Polar metabolites of the mouse fetal heart at embryonic day 10.5, positive-ion HILIC LC-MS

Hearts were dissected from mouse fetuses at embryonic day 10.5, carried by wild-type dams with normal blood glucose. Each dam had been fasted overnight and then given a three-hour intravenous infusion of 13C-labelled glucose under isoflurane before the fetuses were collected. Tissue extracts in cold 80% methanol were analysed by HILIC chromatography with positive-ion mass spectrometry.

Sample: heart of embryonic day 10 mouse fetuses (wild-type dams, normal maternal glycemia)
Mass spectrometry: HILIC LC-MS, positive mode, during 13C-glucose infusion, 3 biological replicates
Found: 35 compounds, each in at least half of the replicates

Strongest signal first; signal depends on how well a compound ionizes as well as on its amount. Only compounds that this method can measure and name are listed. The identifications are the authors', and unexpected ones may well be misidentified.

Phosphocholine
Proline
Creatine
Carnitine
Glycerophosphocholine
Betaine
CAR 2:0
Leucine or Isoleucine
Lysine
Phenylalanine
Valine
Alanine
Arginine
Methionine
Threonine
Nicotinamide
Aspartic acid
Ornithine
Asparagine
Adenosine
Choline
gamma-Butyrobetaine
Creatinine
NAD+
Citrulline
Serine
Methionine sulfoxide
Glycine
Kynurenine
CAR 3:0
N6,N6,N6-Trimethyllysine
5'-Methylthioadenosine
Kynurenic acid
NADP+
3-Hydroxy-trimethyllysine

Phosphocholine, proline, creatine and carnitine lead the list, with acetylcarnitine also prominent. These are compounds tied to membrane synthesis, phosphocreatine energy buffering and mitochondrial fatty-acid handling. The embryonic heart at this stage is very small and contains circulating fetal blood.